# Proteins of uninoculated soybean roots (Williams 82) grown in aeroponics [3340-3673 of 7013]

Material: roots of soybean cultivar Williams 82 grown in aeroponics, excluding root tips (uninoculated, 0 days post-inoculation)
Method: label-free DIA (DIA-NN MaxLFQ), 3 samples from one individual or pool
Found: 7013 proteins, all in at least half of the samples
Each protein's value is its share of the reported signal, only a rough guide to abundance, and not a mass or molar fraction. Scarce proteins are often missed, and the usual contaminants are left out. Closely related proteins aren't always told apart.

| Rank | Id | Accession | Description | Share (ppm) |
| --- | --- | --- | --- | --- |
| 3340 | LOC100795662 | I1N6A2 | Clp R domain-containing protein | 42 |
| 3341 | LOC100798713 | I1LXN6 | tryptophan--tRNA ligase | 42 |
| 3342 | LOC100777616 | K7KWK9 | Nuclear pore complex protein NUP205 | 42 |
| 3343 | LOC100804453 | I1MVH5 | Protein CROWDED NUCLEI 4 | 42 |
| 3344 | LOC100789212 | I1K9B3 | AB hydrolase-1 domain-containing protein | 42 |
| 3345 | GLYMA_02G280700 | I1JIY6 | Mitochondrial fission 1 protein | 42 |
| 3346 | LOC100783252 | I1MRI5 | isoleucine--tRNA ligase | 42 |
| 3347 | LOC100819758 | I1MR46 | L-ascorbate oxidase | 42 |
| 3348 | GLYMA_07G155400 | I1KKJ6 | DUF538 family protein | 42 |
| 3349 | LOC100810522 | I1L7G4 | NADH dehydrogenase [ubiquinone] flavoprotein 1, mitochondrial | 42 |
| 3350 | GLYMA_10G150000 | A0A368UHK5 | CTLH domain-containing protein | 42 |
| 3351 | LOC100793316 | I1MMT6 | Plant intracellular Ras-group-related LRR protein 4 | 42 |
| 3352 | I1L925 | I1L925 | Thaumatin-like protein | 42 |
| 3353 | ugt1 | A5I866 | Glucosyltransferase | 42 |
| 3354 | LOC100305417 | C6ZRU2 | Protein kinase | 42 |
| 3355 | GLYMA_10G042000 | A0A0R0HXE9 | Uncharacterized protein | 42 |
| 3356 | LOC100810288 | I1MHA4 | DNA-directed RNA polymerase subunit beta | 42 |
| 3357 | LOC100811300 | K7KJV0 | C2H2-type domain-containing protein | 42 |
| 3358 | GLYMA_12G058100 | A0A0R0H1R8 | Protein kinase domain-containing protein | 42 |
| 3359 | LOC100790627 | I1KEV4 | Acyl-coenzyme A oxidase | 42 |
| 3360 | LOC100811113 | I1JYR8 | Pentacotripeptide-repeat region of PRORP domain-containing protein | 42 |
| 3361 | LOC100527275 | C6T3U6 | Ribosomal protein L19 | 42 |
| 3362 | LOC100817289 | I1LBG8 | Protein kinase domain-containing protein | 42 |
| 3363 | GLYMA_01G019000 | I1J4W1 | Mitochondrial carnitine/acylcarnitine carrier-like protein | 42 |
| 3364 | LOC100802135 | I1KSB7 | glucan endo-1,3-beta-D-glucosidase | 42 |
| 3365 | A0A0R0FLQ7 | A0A0R0FLQ7 | Omega-hydroxypalmitate O-feruloyl transferase | 42 |
| 3366 | LOC100792216 | K7M540 | PX domain-containing protein | 41 |
| 3367 | LOC100820115 | I1JAY8 | EGF-like domain-containing protein | 41 |
| 3368 | GLYMA_11G047400 | A0A0R0HC62 | Uncharacterized protein | 41 |
| 3369 | I1MGK8 | I1MGK8 | Uncharacterized protein | 41 |
| 3370 | LOC100814193 | K7KW60 | phosphoserine phosphatase | 41 |
| 3371 | RBCS1/RBCS2 | P00865 | Ribulose bisphosphate carboxylase small subunit, chloroplastic 1 | 41 |
| 3372 | I1KK99 | I1KK99 | Steroid 5-alpha-reductase DET2 | 41 |
| 3373 | LOC100810592 | I1NDJ5 | Macro domain-containing protein | 41 |
| 3374 | LOC100819889 | I1KHZ8 | 4-hydroxy-tetrahydrodipicolinate reductase | 41 |
| 3375 | I1KU45 | I1KU45 | RRM domain-containing protein | 41 |
| 3376 | GLYMA_06G061200 | I1K8M1 | Phytocyanin domain-containing protein | 41 |
| 3377 | GLYMA_19G020300 | I1N630 | Transmembrane protein | 41 |
| 3378 | GLYMA_19G237700 | I1NC18 | Glutathione synthetase | 41 |
| 3379 | LOC100819765 | I1MX94 | Cytokinin riboside 5'-monophosphate phosphoribohydrolase | 41 |
| 3380 | I1KGP8 | I1KGP8 | Pyridoxamine 5'-phosphate oxidase putative domain-containing protein | 41 |
| 3381 | LOC100815931 | A0A0R0KBX5 | glutamate synthase (NADH) | 41 |
| 3382 | C6TGP5 | C6TGP5 | Nudix hydrolase domain-containing protein | 41 |
| 3383 | LOC100797226 | A0A0R0KLJ8 | ACT domain-containing protein ACR | 41 |
| 3384 | A0A0R0E240 | A0A0R0E240 | CBM20 domain-containing protein | 41 |
| 3385 | LOC102666492 | K7MFP9 | PWWP domain-containing protein | 41 |
| 3386 | LOC100812607 | I1KNB5 | Adenosine deaminase domain-containing protein | 41 |
| 3387 | LOC102660930 | A0A0R0GWL6 | Peroxidase | 41 |
| 3388 | LOC100814740 | I1KJ35 | Beta-glucosidase | 41 |
| 3389 | C6T8G3 | C6T8G3 | Arf-GAP domain-containing protein | 41 |
| 3390 | LOC100805822 | C6TN69 | RRM domain-containing protein | 41 |
| 3391 | LOC100805368 | K7K8Y6 | Alpha/beta hydrolase fold-3 domain-containing protein | 41 |
| 3392 | I1LYH7 | I1LYH7 | t-SNARE coiled-coil homology domain-containing protein | 41 |
| 3393 | LOC100779224 | K7LXR3 | glucan endo-1,3-beta-D-glucosidase | 41 |
| 3394 | LOC100791916 | I1L281 | Heparanase-like protein 3 | 41 |
| 3395 | A0A0R0GXL3 | A0A0R0GXL3 | MLO-like protein | 41 |
| 3396 | Ahas3 | D2DJQ3 | Acetolactate synthase | 41 |
| 3397 | LOC100790466 | I1KGL0 | VHS domain-containing protein | 41 |
| 3398 | LOC100799725 | I1JV82 | Uncharacterized protein | 41 |
| 3399 | GLYMA_13G091000 | I1LVX1 | Senescence-associated protein | 41 |
| 3400 | GLYMA_02G165300 | A0A0R0L5B0 | pyruvate kinase | 41 |
| 3401 | LOC100782502 | I1MM02 | dolichyl-diphosphooligosaccharide--protein glycotransferase | 41 |
| 3402 | LOC100788824 | I1LU35 | Cellulose synthase-like protein H1 | 41 |
| 3403 | C6TN35 | C6TN35 | Small nuclear ribonucleoprotein Sm D1 | 41 |
| 3404 | GLYMA_11G213000 | I1LM82 | Glutamate decarboxylase | 41 |
| 3405 | GLYMA_16G080800 | I1MM37 | Protein yippee-like | 41 |
| 3406 | LOC100785409 | C6TDP1 | Alpha/beta hydrolase fold-3 domain-containing protein | 41 |
| 3407 | LOC100500018 | C6SZE3 | peptidylprolyl isomerase | 41 |
| 3408 | GLYMA_18G038600 | I1MZC9 | pyridoxal kinase | 41 |
| 3409 | LOC100797180 | I1J534 | Plant intracellular Ras-group-related LRR protein 3 | 41 |
| 3410 | LOC100805961 | I1JXU4 | Calcium-dependent protein kinase SK5 | 41 |
| 3411 | LOC100810328 | I1JHJ8 | Protein TIC110, chloroplastic | 41 |
| 3412 | I1KGR4 | I1KGR4 | protein-serine/threonine phosphatase | 41 |
| 3413 | GLYMA_07G150300 | A0A0R0J4G0 | SGNH hydrolase-type esterase domain-containing protein | 41 |
| 3414 | GLYMA_17G242300 | K7MNQ0 | SCP2 domain-containing protein | 41 |
| 3415 | LOC100808502 | I1MDS4 | BAHD acyltransferase | 41 |
| 3416 | LOC100820087 | I1KS24 | Uncharacterized protein | 41 |
| 3417 | LOC100799020 | A0A0R0KF98 | Uncharacterized protein | 41 |
| 3418 | LOC100803823 | I1JXB6 | Uncharacterized protein | 41 |
| 3419 | GLYMA_08G184300 | I1KUJ6 | Ribosome assembly factor mrt4 | 40 |
| 3420 | LOC100777531 | K7K9Q0 | PX domain-containing protein | 40 |
| 3421 | LOC100801575 | I1M7Y3 | Adenylosuccinate lyase | 40 |
| 3422 | A0A0R0JQL6 | A0A0R0JQL6 | Ethanolamine kinase | 40 |
| 3423 | LOC100306046 | C6SXR1 | UspA domain-containing protein | 40 |
| 3424 | LOC100788515 | I1M6J9 | RRM domain-containing protein | 40 |
| 3425 | K7KM24 | K7KM24 | Carboxypeptidase | 40 |
| 3426 | LOC100804885 | I1JXT8 | Cleft lip and palate transmembrane protein | 40 |
| 3427 | LOC100779312 | I1L694 | glutamine--fructose-6-phosphate transaminase (isomerizing) | 40 |
| 3428 | LOC100798527 | I1K5K5 | Nucleoporin Nup133/Nup155-like N-terminal domain-containing protein | 40 |
| 3429 | LOC100792624 | I1L6V1 | Transducin beta-like protein 2 | 40 |
| 3430 | LOC100809519 | I1NFF9 | Uncharacterized protein | 40 |
| 3431 | GLYMA_05G123500 | I1K2V4 | cyclin-dependent kinase | 40 |
| 3432 | I1KRP1 | I1KRP1 | Transmembrane 9 superfamily member | 40 |
| 3433 | I1JCB6 | I1JCB6 | chitinase | 40 |
| 3434 | LOC100815142 | I1L739 | Peroxidase | 40 |
| 3435 | LOC100777747 | A0A0R0KRH5 | VHS domain-containing protein | 40 |
| 3436 | LOC100777258 | K7N2B4 | MHD domain-containing protein | 40 |
| 3437 | C6SWT2 | C6SWT2 | U6 snRNA-associated Sm-like protein LSm8 | 40 |
| 3438 | GLYMA_03G244700 | I1JRK8 | Proteasome subunit beta | 40 |
| 3439 | LOC100786727 | I1KM58 | Uncharacterized protein | 40 |
| 3440 | I1MQW6 | I1MQW6 | RNA helicase | 40 |
| 3441 | GLYMA_17G243600 | A0A0R0FHZ8 | Succinate dehydrogenase subunit 5, mitochondrial | 40 |
| 3442 | LOC100777703 | C6TCR3 | Glutaredoxin domain-containing protein | 40 |
| 3443 | LOC100782386 | I1LB20 | ABC transporter domain-containing protein | 40 |
| 3444 | GLYMA_07G213700 | A0A0R0J693 | Thioredoxin domain-containing protein | 40 |
| 3445 | LOC100779617 | I1KJT2 | non-specific serine/threonine protein kinase | 40 |
| 3446 | GLYMA_08G356000 | A0A0R0IXP9 | DNA/RNA-binding protein Alba-like domain-containing protein | 40 |
| 3447 | LOC100792682 | I1NB44 | Uncharacterized protein | 40 |
| 3448 | A0A0R0LA35 | A0A0R0LA35 | NAD-dependent epimerase/dehydratase domain-containing protein | 40 |
| 3449 | A0A0R0EX78 | A0A0R0EX78 | Phosphoribulokinase/uridine kinase domain-containing protein | 40 |
| 3450 | A0A0R0EEZ8 | A0A0R0EEZ8 | WW domain-containing protein | 40 |
| 3451 | LOC100783753 | K7L8K5 | Saccharopine dehydrogenase NADP binding domain-containing protein | 40 |
| 3452 | GLYMA_13G362000 | I1M5Q0 | ABC transporter domain-containing protein | 40 |
| 3453 | LOC100305958 | C6SXC3 | Ribosomal protein L35A | 40 |
| 3454 | LOC100790366 | I1JE70 | EF-hand domain-containing protein | 40 |
| 3455 | C6TNE5 | C6TNE5 | Ubiquitin receptor RAD23 | 40 |
| 3456 | GLYMA_06G234100 | A0A0R0JL42 | Uncharacterized protein | 40 |
| 3457 | LOC100807247 | I1KN97 | DUF3700 domain-containing protein | 40 |
| 3458 | LOC100819808 | I1N5M3 | Elongation factor Ts, mitochondrial | 40 |
| 3459 | LOC100799063 | I1K0S4 | Uncharacterized protein | 40 |
| 3460 | LOC100805391 | I1JMB6 | Uncharacterized protein | 40 |
| 3461 | LOC100814414 | I1KUP6 | DnaJ homolog subfamily C member 2-like | 40 |
| 3462 | GLYMA_01G148700 | A0A0R0LAZ3 | SET domain-containing protein | 40 |
| 3463 | LOC100815884 | I1N3B9 | Protein RETICULATA-RELATED 3, chloroplastic | 40 |
| 3464 | GLYMA_09G025100 | I1L0F6 | 3-hydroxyisobutyrate dehydrogenase | 40 |
| 3465 | LOC100808947 | K7LR08 | Uncharacterized protein | 40 |
| 3466 | LOC100818801 | I1LZA9 | Uncharacterized protein | 40 |
| 3467 | LOC100777962 | C6TK92 | Biotin carboxyl carrier protein of acetyl-CoA carboxylase | 40 |
| 3468 | I1M3W8 | I1M3W8 | Pep3/Vps18/deep orange beta-propeller domain-containing protein | 40 |
| 3469 | GLYMA_06G155700 | A0A0R0JSY5 | F-box domain-containing protein | 40 |
| 3470 | LOC100780736 | I1MRI4 | type I protein arginine methyltransferase | 40 |
| 3471 | LOC100809289 | I1LI35 | Vacuolar protein sorting-associated protein 35 | 40 |
| 3472 | LOC100792242 | A0A0R0G6W7 | Uncharacterized protein | 40 |
| 3473 | A0A0R0EMX6 | A0A0R0EMX6 | CNNM transmembrane domain-containing protein | 40 |
| 3474 | LOC100800151 | I1MG10 | Protein ROOT HAIR DEFECTIVE 3 homolog | 40 |
| 3475 | I1KXJ7 | I1KXJ7 | AD domain-containing protein | 40 |
| 3476 | GLYMA_09G083100 | I1L215 | Gamma-soluble NSF attachment protein | 40 |
| 3477 | NAC012 | I1JH85 | NAC transcription factor | 40 |
| 3478 | LOC100805555 | I1LBC8 | Mitochondrial Rho GTPase | 40 |
| 3479 | LOC100819916 | I1J8U0 | Ultraviolet-B receptor UVR8 | 39 |
| 3480 | LOC100802735 | I1L8P0 | Uncharacterized protein | 39 |
| 3481 | GLYMA_04G248700 | I1JZ51 | Peptidase A1 domain-containing protein | 39 |
| 3482 | A0A0R0K0R3 | A0A0R0K0R3 | Small nuclear ribonucleoprotein Sm D2 | 39 |
| 3483 | GLYMA_13G053600 | I1LWU2 | Protein kinase domain-containing protein | 39 |
| 3484 | LOC100778840 | I1N8H9 | Uncharacterized protein | 39 |
| 3485 | LOC100785485 | A0A0R4J4W7 | Peroxidase | 39 |
| 3486 | LOC100777178 | I1L744 | Raptor N-terminal CASPase-like domain-containing protein | 39 |
| 3487 | LOC100814162 | I1NFI0 | Ubiquitin-like domain-containing protein | 39 |
| 3488 | GLYMA_20G095000 | A0A0R0EL27 | Phosphoacetylglucosamine mutase | 39 |
| 3489 | LOC100809730 | K7KTT9 | Beta-adaptin-like protein | 39 |
| 3490 | GLYMA_13G236400 | I1M208 | Single-stranded DNA binding protein Ssb-like OB fold domain-containing protein | 39 |
| 3491 | I1LL24 | I1LL24 | RuBisCO large subunit-binding protein subunit alpha, chloroplastic | 39 |
| 3492 | GLYMA_01G106600 | I1J730 | peptidylprolyl isomerase | 39 |
| 3493 | LOC100785991 | I1K2Z5 | Stress up-regulated Nod 19 protein | 39 |
| 3494 | LOC100776465 | I1J919 | Tetratricopeptide SHNi-TPR domain-containing protein | 39 |
| 3495 | I1LIT3 | I1LIT3 | AAA+ ATPase domain-containing protein | 39 |
| 3496 | LOC100819938 | I1L3S5 | Enoyl reductase (ER) domain-containing protein | 39 |
| 3497 | LOC100782540 | I1MS24 | SEC7 domain-containing protein | 39 |
| 3498 | LOC100789610 | I1MP14 | Uncharacterized protein | 39 |
| 3499 | LOC100500080 | C6T019 | Stress-response A/B barrel domain-containing protein | 39 |
| 3500 | LOC100794017 | I1MXW9 | Pentacotripeptide-repeat region of PRORP domain-containing protein | 39 |
| 3501 | LOC100797201 | I1LCX7 | RING-type E3 ubiquitin transferase | 39 |
| 3502 | I1MEC0 | I1MEC0 | Secretory carrier-associated membrane protein | 39 |
| 3503 | LOC100782562 | I1LA26 | N-acetyltransferase domain-containing protein | 39 |
| 3504 | LOC100790717 | C6TJ63 | Uncharacterized protein | 39 |
| 3505 | LOC100800753 | C6TEE8 | Uroporphyrinogen decarboxylase | 39 |
| 3506 | I1KUD5 | I1KUD5 | OCRE domain-containing protein | 39 |
| 3507 | LOC100792174 | K7LWP1 | 60S ribosomal protein L3 | 39 |
| 3508 | LOC100803385 | K7K2H1 | Nucleoporin NSP1-like C-terminal domain-containing protein | 39 |
| 3509 | GLYMA_06G215400 | I1KDA6 | Methyltransferase domain-containing protein | 39 |
| 3510 | LOC100814375 | K7KWN5 | MBD domain-containing protein | 39 |
| 3511 | A0A0R0JHS3 | A0A0R0JHS3 | MHD1 domain-containing protein | 39 |
| 3512 | GLYMA_12G032500 | A0A0R0H9D3 | HECT-type E3 ubiquitin transferase | 39 |
| 3513 | A0A0R0I1T7 | A0A0R0I1T7 | Pseudouridine-5'-phosphate glycosidase | 39 |
| 3514 | LOC100803929 | K7MJP5 | COBRA-like protein 7 | 39 |
| 3515 | A0A0R0JPA1 | A0A0R0JPA1 | Beta-galactosidase | 39 |
| 3516 | LOC100813762 | I1N4L1 | Uncharacterized protein | 39 |
| 3517 | LOC100795594 | I1J9N5 | Uncharacterized protein | 39 |
| 3518 | LOC100806613 | I1N1R1 | Glyoxalase-like domain-containing protein | 39 |
| 3519 | GLYMA_04G154500 | I1JWB8 | MBD domain-containing protein | 39 |
| 3520 | GLYMA_09G021000 | A0A368UHM9 | cysteine desulfurase | 39 |
| 3521 | LOC100797706 | I1KW55 | Protein kinase domain-containing protein | 39 |
| 3522 | LOC100778374 | A0A0R0GL62 | PRA1 family protein | 39 |
| 3523 | I1LS42 | I1LS42 | dihydroorotase | 39 |
| 3524 | LOC100789789 | I1KYU6 | Alpha-1,4 glucan phosphorylase | 39 |
| 3525 | LOC100818152 | C6TE76 | Phospholipase/carboxylesterase/thioesterase domain-containing protein | 39 |
| 3526 | GLYMA_17G223400 | I1MX56 | Phytocyanin domain-containing protein | 39 |
| 3527 | I1LX03 | I1LX03 | Transmembrane protein 33 homolog | 39 |
| 3528 | C6T1Z3 | C6T1Z3 | HR-like lesion-inducer | 39 |
| 3529 | LOC100783673 | K7LND6 | Glycosyltransferase | 39 |
| 3530 | LOC100787122 | I1MLL7 | Protein TPLATE | 39 |
| 3531 | LOC100811622 | I1JPW6 | Uncharacterized protein | 39 |
| 3532 | LOC100814392 | I1KK82 | Laccase | 39 |
| 3533 | LOC100812325 | I1LBY6 | UBX domain-containing protein | 39 |
| 3534 | LOC100797345 | I1KYC6 | Peptidase A1 domain-containing protein | 39 |
| 3535 | LOC100818309 | K7L6E3 | Uncharacterized protein | 39 |
| 3536 | LOC100814356 | I1K3R8 | Micro-fibrillar-associated protein 1 C-terminal domain-containing protein | 39 |
| 3537 | LOC100802941 | I1K5C8 | H15 domain-containing protein | 39 |
| 3538 | K7MWB6 | K7MWB6 | tRNA (guanine(26)-N(2))-dimethyltransferase | 39 |
| 3539 | LOC100499624 | A0A0R0GGF0 | Citrate synthase | 39 |
| 3540 | LOC100804915 | I1LY84 | 20 kDa chaperonin, chloroplastic | 39 |
| 3541 | LOC100780873 | I1MFC4 | Glutamine synthetase | 39 |
| 3542 | GLYMA_19G129900 | I1N8R7 | Pentacotripeptide-repeat region of PRORP domain-containing protein | 39 |
| 3543 | LOC100776740 | I1K132 | Peptidyl serine alpha-galactosyltransferase | 39 |
| 3544 | LOC100793167 | I1JJQ0 | Nucleoporin Nup133/Nup155-like N-terminal domain-containing protein | 38 |
| 3545 | LOC100527389 | I1NB70 | NADH dehydrogenase [ubiquinone] iron-sulfur protein 5-B | 38 |
| 3546 | GLYMA_18G061100 | K7MQ84 | Asparagine synthetase [glutamine-hydrolyzing] | 38 |
| 3547 | GLYMA_04G097300 | A0A0R0KAV3 | GST N-terminal domain-containing protein | 38 |
| 3548 | I1JPR3 | I1JPR3 | Serine/threonine protein phosphatase 2A regulatory subunit | 38 |
| 3549 | LOC100783594 | I1J9H2 | Branched-chain-amino-acid aminotransferase | 38 |
| 3550 | I1LK85 | I1LK85 | E3 UFM1-protein ligase 1 homolog | 38 |
| 3551 | LOC100780183 | I1ML09 | TOG domain-containing protein | 38 |
| 3552 | GLYMA_09G055600 | G8GVE0 | P-type Zn(2+) transporter | 38 |
| 3553 | LOC100804620 | A0A0R4J5J5 | Peroxidase | 38 |
| 3554 | A0A0R0KWB3 | A0A0R0KWB3 | 60S ribosomal protein L7a | 38 |
| 3555 | LOC100807300 | I1JGG6 | Expp1 protein | 38 |
| 3556 | LOC100790270 | I1LVS0 | Mitochondrial outer membrane protein porin 6 | 38 |
| 3557 | LOC100805730 | I1LCV9 | Carboxypeptidase | 38 |
| 3558 | LOC100802280 | I1LWR5 | UDP-glucose 6-dehydrogenase | 38 |
| 3559 | LOC100799172 | I1MZH0 | Uncharacterized protein | 38 |
| 3560 | LOC100527210 | C6T3M3 | N-acetyltransferase domain-containing protein | 38 |
| 3561 | I1JAJ4 | I1JAJ4 | Uncharacterized protein | 38 |
| 3562 | LOC100785252 | I1JQ43 | AB hydrolase-1 domain-containing protein | 38 |
| 3563 | LOC100796499 | K7MQM3 | C2 domain-containing protein | 38 |
| 3564 | LOC100797107 | A0A0R0JYY1 | Protein kinase domain-containing protein | 38 |
| 3565 | A0A0R0ELA7 | A0A0R0ELA7 | Pre-mRNA-processing protein 40A | 38 |
| 3566 | LOC100781275 | I1MT11 | MI domain-containing protein | 38 |
| 3567 | LOC100812448 | I1KPB1 | GMP synthase (glutamine-hydrolyzing) | 38 |
| 3568 | A0A0R0G4C4 | A0A0R0G4C4 | RING-type E3 ubiquitin transferase | 38 |
| 3569 | LOC100818003 | K7MU48 | DUF674 family protein | 38 |
| 3570 | A0A0R0K5D1 | A0A0R0K5D1 | Protein arginine N-methyltransferase | 38 |
| 3571 | LOC100778302 | I1N9Z5 | Arf-GAP domain-containing protein | 38 |
| 3572 | GLYMA_01G208600 | A0A0R0LI21 | Agenet domain-containing protein | 38 |
| 3573 | LOC100802169 | I1JCQ7 | Succinate dehydrogenase [ubiquinone] flavoprotein subunit, mitochondrial | 38 |
| 3574 | I1K333 | I1K333 | NAD(P)-binding domain-containing protein | 38 |
| 3575 | LOC100810042 | I1JYR4 | Clp ATPase C-terminal domain-containing protein | 38 |
| 3576 | LOC100782786 | I1JYX2 | Vacuolar protein sorting-associated protein 45 homolog | 38 |
| 3577 | LOC100789697 | I1LQW9 | Root cap | 38 |
| 3578 | LOC100813592 | K7MZI8 | Pectinesterase | 38 |
| 3579 | I1M508 | I1M508 | RRM domain-containing protein | 38 |
| 3580 | LOC102659647 | K7L774 | Fe2OG dioxygenase domain-containing protein | 38 |
| 3581 | GLYMA_20G153900 | A0A0R0EBJ8 | fructokinase | 38 |
| 3582 | LOC100786455 | I1LD65 | Dihydrolipoamide acetyltransferase component of pyruvate dehydrogenase complex | 38 |
| 3583 | I1KTD7 | I1KTD7 | RRM domain-containing protein | 38 |
| 3584 | LOC100795213 | I1KR84 | SEC1 family transport protein SLY1 | 38 |
| 3585 | GLYMA_03G004300 | I1JK28 | Serine hydrolase FSH domain-containing protein | 38 |
| 3586 | A0A0R0ID39 | A0A0R0ID39 | Thioredoxin domain-containing protein | 38 |
| 3587 | LOC100789340 | I1LH30 | cysteine desulfurase | 38 |
| 3588 | LOC100786707 | I1KBS7 | CRAL-TRIO domain-containing protein | 38 |
| 3589 | LOC100799135 | I1JCZ8 | Cytochrome b-c1 complex subunit Rieske, mitochondrial | 38 |
| 3590 | LOC100812667 | I1JEZ8 | Selenoprotein F | 38 |
| 3591 | LOC100790111 | I1MAV4 | Glycosyltransferase | 38 |
| 3592 | LOC100815452 | K7L0B0 | RRM domain-containing protein | 38 |
| 3593 | C6TNM5 | C6TNM5 | Uncharacterized protein | 38 |
| 3594 | LOC100783023 | I1KMJ8 | Importin N-terminal domain-containing protein | 38 |
| 3595 | A0A0R0JYG7 | A0A0R0JYG7 | Protein kinase domain-containing protein | 38 |
| 3596 | GLYMA_18G041900 | A0A0R0EVX5 | Nicastrin | 38 |
| 3597 | CYP46 | K7KIK5 | PPIase cyclophilin-type domain-containing protein | 38 |
| 3598 | I1JC12 | I1JC12 | AP-1 complex subunit gamma | 38 |
| 3599 | LOC100806136 | K7LVE4 | Cleavage and polyadenylation specificity factor subunit 3-I | 38 |
| 3600 | A0A0R0EGX0 | A0A0R0EGX0 | Histone deacetylase interacting domain-containing protein | 38 |
| 3601 | GLYMA_07G140700 | I1KK68 | glutathione transferase | 38 |
| 3602 | I1M026 | I1M026 | Aldehyde dehydrogenase domain-containing protein | 38 |
| 3603 | LOC100790594 | I1LVF3 | Non-haem dioxygenase N-terminal domain-containing protein | 38 |
| 3604 | LOC100779271 | I1KQ73 | UBX domain-containing protein | 38 |
| 3605 | LOC100789403 | I1KL35 | DUF7798 domain-containing protein | 38 |
| 3606 | LOC100778198 | I1MD00 | Nucleosome assembly protein | 38 |
| 3607 | I1LHR1 | I1LHR1 | RRM domain-containing protein | 38 |
| 3608 | LOC100786225 | K7MJ17 | Protein kinase domain-containing protein | 38 |
| 3609 | LOC100819796 | I1LC15 | Isoflavone 7-O-methyltransferase | 37 |
| 3610 | GLYMA_07G032800 | I1KH45 | Uncharacterized protein | 37 |
| 3611 | GLYMA_13G207800 | I1M136 | DUF3700 domain-containing protein | 37 |
| 3612 | LOC100803949 | K7MUI2 | Mitochondrial proton/calcium exchanger protein | 37 |
| 3613 | I1KUF4 | I1KUF4 | Phosphatidylserine decarboxylase proenzyme 2 | 37 |
| 3614 | A0A0R0F2V7 | A0A0R0F2V7 | BEACH-type PH domain-containing protein | 37 |
| 3615 | LOC100808137 | A0A0R0J7H3 | RmlD-like substrate binding domain-containing protein | 37 |
| 3616 | LOC100815300 | I1ML36 | glucan endo-1,3-beta-D-glucosidase | 37 |
| 3617 | LOC100782529 | I1MTZ8 | Tr-type G domain-containing protein | 37 |
| 3618 | LOC100785901 | A0A0R0IF33 | Calnexin | 37 |
| 3619 | LOC100791764 | I1MSD9 | Uncharacterized protein | 37 |
| 3620 | LOC100779259 | I1KLJ1 | Vesicle-fusing ATPase | 37 |
| 3621 | LOC100803974 | C6T8Y6 | AB hydrolase-1 domain-containing protein | 37 |
| 3622 | LOC100795235 | I1KPH4 | V-type proton ATPase subunit E | 37 |
| 3623 | I1KHT0 | I1KHT0 | RRM domain-containing protein | 37 |
| 3624 | LOC100811514 | I1M9F7 | Aspartate aminotransferase | 37 |
| 3625 | GLYMA_18G111100 | I1KXZ0 | glutathione transferase | 37 |
| 3626 | LOC100800947 | I1MZ99 | Uncharacterized protein | 37 |
| 3627 | LOC100797326 | C6T8I5 | TauD/TfdA-like domain-containing protein | 37 |
| 3628 | GLYMA_05G222000 | A0A368UI64 | Galacturonokinase | 37 |
| 3629 | GLYMA_17G027700 | I1MRK1 | Uncharacterized protein | 37 |
| 3630 | LOC100778279 | K7KH56 | Pyruvate dehydrogenase E1 component subunit alpha | 37 |
| 3631 | LOC100805865 | I1KZI6 | ENTH domain-containing protein | 37 |
| 3632 | A0A0R0KVM6 | A0A0R0KVM6 | Ureide permease | 37 |
| 3633 | GLYMA_13G113200 | I1LY94 | Peroxiredoxin Q, chloroplastic | 37 |
| 3634 | C6SWC6 | C6SWC6 | Protein RER1 | 37 |
| 3635 | LOC100781819 | I1L118 | CBS domain-containing protein | 37 |
| 3636 | LOC100806914 | K7MGK0 | AP-4 complex subunit epsilon | 37 |
| 3637 | ALDH3H1 | I1JZ49 | Aldehyde dehydrogenase | 37 |
| 3638 | LOC100793279 | I1KJF2 | Vacuolar protein sorting-associated protein 11 homolog | 37 |
| 3639 | LOC100804648 | K7MSX8 | DNA/RNA-binding protein Alba-like domain-containing protein | 37 |
| 3640 | LOC100787182 | K7LJS8 | phosphoribosylaminoimidazole carboxylase | 37 |
| 3641 | LOC100816329 | I1M6F2 | Uncharacterized protein | 37 |
| 3642 | LOC100816316 | I1M5M5 | RanBD1 domain-containing protein | 37 |
| 3643 | LOC100810651 | I1KYE5 | Wax synthase domain-containing protein | 37 |
| 3644 | I1L1K9 | I1L1K9 | Glycylpeptide N-tetradecanoyltransferase | 37 |
| 3645 | I1KKQ6 | I1KKQ6 | TF-B3 domain-containing protein | 37 |
| 3646 | LOC100790895 | I1N3Z7 | Carboxypeptidase | 37 |
| 3647 | LOC100804290 | I1L6Y9 | Alpha-galactosidase | 37 |
| 3648 | LOC100798241 | I1J7I2 | Uncharacterized protein | 37 |
| 3649 | LOC100786092 | I1L252 | MIF4G domain-containing protein | 37 |
| 3650 | LOC100780624 | I1JSE0 | HMA domain-containing protein | 37 |
| 3651 | LOC100816518 | I1KK89 | Protein SSUH2 homolog | 37 |
| 3652 | GLYMA_04G133100 | A0A368UIA0 | MGS-like domain-containing protein | 37 |
| 3653 | C6TJ18 | C6TJ18 | Short-chain dehydrogenase TIC 32, chloroplastic | 37 |
| 3654 | LOC100781757 | K7KYN1 | WPP domain-interacting protein | 37 |
| 3655 | GLYMA_02G045100 | A0A0R0KZS8 | Peptidase A1 domain-containing protein | 37 |
| 3656 | LOC100803274 | I1LKX8 | Syndetin C-terminal domain-containing protein | 37 |
| 3657 | GLYMA_17G018100 | A0A0R0FIF5 | Dienelactone hydrolase domain-containing protein | 37 |
| 3658 | LOC100780529 | I1KUU6 | Transmembrane 9 superfamily member | 37 |
| 3659 | LOC100784284 | I1KX99 | GRAM domain-containing protein | 37 |
| 3660 | LOC100792002 | I1LXW3 | Transmembrane 9 superfamily member | 37 |
| 3661 | LOC100785505 | I1M8P8 | serine C-palmitoyltransferase | 37 |
| 3662 | K7MVJ7 | K7MVJ7 | Protein SWEETIE | 37 |
| 3663 | LOC100803005 | I1MDV2 | Uncharacterized protein | 37 |
| 3664 | LOC100796732 | I1NEU8 | Aminotransferase class V domain-containing protein | 37 |
| 3665 | LOC100803184 | I1KRD0 | Stress up-regulated Nod 19 protein | 37 |
| 3666 | LOC100787360 | I1LCP4 | Uncharacterized protein | 37 |
| 3667 | LOC100817983 | I1L749 | Protein LURP-one-related 15 | 37 |
| 3668 | GLYMA_19G131500 | A0A0R0ELE0 | Pyrroline-5-carboxylate reductase | 37 |
| 3669 | A0A0R0LK19 | A0A0R0LK19 | SAC domain-containing protein | 37 |
| 3670 | I1KFG9 | I1KFG9 | FAS1 domain-containing protein | 37 |
| 3671 | LOC100801153 | I1JUR7 | Beta-adaptin-like protein | 37 |
| 3672 | GLYMA_05G184100 | I1K4Q4 | Large ribosomal subunit protein uL6 N-terminal domain-containing protein | 36 |
| 3673 | GLYMA_05G199600 | I1K570 | Transferring glycosyl group transferase | 36 |